== PA14_53860, VOC domain-containing protein, Pseudomonas aeruginosa ==

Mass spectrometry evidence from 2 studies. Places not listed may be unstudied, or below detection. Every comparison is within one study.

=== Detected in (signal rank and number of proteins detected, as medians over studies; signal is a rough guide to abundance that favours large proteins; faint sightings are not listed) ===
* pellicle biofilm  no. 910 of 1800 (1 study)

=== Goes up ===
* Pseudomonas aeruginosa UCBPP-PA14 cells in MOPS minimal medium; transition to carbon starvation (immediately after switch) vs 48 h nitrogen starvation: 2.3-fold (n=4)
* Pseudomonas aeruginosa UCBPP-PA14 cells in MOPS minimal medium; 24 h carbon starvation (after nitrogen starvation) vs 48 h nitrogen starvation: 2-fold (n=4)

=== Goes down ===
* Pseudomonas aeruginosa UCBPP-PA14 cells in MOPS minimal medium; nutrient-replete growth vs 48 h nitrogen starvation: 10-fold (n=4)